Title: Pseudomonas putida PP_1143, 3-hydroxyisobutyrate dehydrogenase family protein

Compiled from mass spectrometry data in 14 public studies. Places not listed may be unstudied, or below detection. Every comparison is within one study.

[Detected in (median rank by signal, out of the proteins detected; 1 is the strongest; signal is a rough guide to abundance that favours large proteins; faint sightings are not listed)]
• cultured cells — rank 1100 of 2000 (14 studies, middle half 940 to 1200)

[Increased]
• 30 mM NaF vs no NaF in PP_3125 deletion — Pseudomonas putida KT2440 cells in early exponential growth — 1.7× (n=3)

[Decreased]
• isoprenol vs no isoprenol — Pseudomonas putida KT2440 strain HGL0496 cultured in M9 glucose medium — 1.6× (n=3)